Title: IPCEF1 (Interactor protein for cytohesin exchange factors 1) in Homo sapiens [Q8WWN9]

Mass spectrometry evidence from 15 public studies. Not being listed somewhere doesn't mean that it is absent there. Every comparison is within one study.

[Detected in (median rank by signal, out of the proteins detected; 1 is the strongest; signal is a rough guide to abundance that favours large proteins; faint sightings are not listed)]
naive T cells	#1600 of 5400 (1 study)
memory T cells	#1800 of 5500 (1 study)
SKM-1 cells	#2200 of 6000 (1 study)
blood neutrophils	#1800 of 4100 (3 studies, 1400 to 2000)
regulatory T cells	#1800 of 3100 (1 study)
neutrophils	#1900 of 3200 (3 studies, 1700 to 2100)
OCI-AML5 cells	#2600 of 5900 (1 study)
conventional CD4+ T cells	#1900 of 3000 (1 study)
CD3+ T cells	#2100 of 3100 (1 study)
Kasumi-1 cells	#2900 of 5900 (1 study)
NALM-6 cells	#3900 of 8100 (1 study)
peripheral blood mononuclear cells	#4100 of 6600 (1 study)
SIG-M5 cells	#3900 of 5800 (1 study)
iPSC-derived microglia	#4200 of 6500 (1 study)
OCI-AML2 cells	#4200 of 6100 (1 study)

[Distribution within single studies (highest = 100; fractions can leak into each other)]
SKM-1 cells 100, OCI-AML5 cells 74, Kasumi-1 cells 55, SIG-M5 cells 26, down to MOLM-13 cells 10

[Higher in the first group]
primary B cells isolated from human peripheral blood and cultured; EBV infection (4 days) vs uninfected: 2.5× (n=3)
primary B cells isolated from human peripheral blood and cultured; EBV infection (7 days) vs uninfected: 5.1× (n=3)
primary B cells isolated from human peripheral blood and cultured; EBV infection (14 days) vs uninfected: 8.9× (n=3)
primary B cells isolated from human peripheral blood and cultured; EBV infection (28 days) vs uninfected: 11× (n=3)

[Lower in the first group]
early-stage non-small cell lung cancer tumours; large cell neuroendocrine carcinoma vs adenocarcinoma: 1.4× (n=10)

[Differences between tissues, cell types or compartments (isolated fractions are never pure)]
Homo sapiens CD4+ T cells; nucleus vs cytosol, resting cells: 5.3× lower (n=3)
Homo sapiens CD4+ T cells; membrane/organelle fraction vs cytosol, resting cells: 3.5× lower (n=3)